## rplR (Large ribosomal subunit protein uL18), Bordetella pertussis [Q7VTB5]

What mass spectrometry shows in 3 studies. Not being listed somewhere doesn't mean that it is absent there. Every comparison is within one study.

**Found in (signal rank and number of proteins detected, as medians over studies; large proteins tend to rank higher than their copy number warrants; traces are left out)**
- cultured cells; no. 210 of 1400 (3 studies, 2 to 780)

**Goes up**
- hfq deletion vs wild type, both in iron-depleted medium, in Bordetella pertussis Tohama I cultured in Steiner-Scholte medium: 1.5× (n=4)

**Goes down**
- iron-depleted vs iron-replete medium, wild type, in Bordetella pertussis Tohama I cultured in Steiner-Scholte medium: 2.2× (n=4)
- JN1 rplN 5'-UTR mutant vs wild type, in Bordetella pertussis Tohama I bacterial cells grown in Stainer-Scholte medium: 2.5× (n=3)